== Alpha-2,6-sialyltransferase ST6GalNAc IV (St6galnac4), Rattus norvegicus ==

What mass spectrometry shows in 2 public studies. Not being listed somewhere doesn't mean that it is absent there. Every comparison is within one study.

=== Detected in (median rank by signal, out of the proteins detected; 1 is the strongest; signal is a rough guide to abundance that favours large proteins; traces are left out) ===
* INS-1E cells [rank 6800 of 10000 (1 study)]

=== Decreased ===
* membrane-enriched fraction of rat L6 myoblast cell line differentiated into myotubes; 3 days of differentiation vs undifferentiated myoblasts: 1.3x (n=3)
* membrane-enriched fraction of rat L6 myoblast cell line differentiated into myotubes; 7-day myotubes vs undifferentiated myoblasts: 1.9x (n=3)

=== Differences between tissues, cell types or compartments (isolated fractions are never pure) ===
* Rattus norvegicus INS-1E cells; membrane fraction vs total lysate: 2x higher (n=3)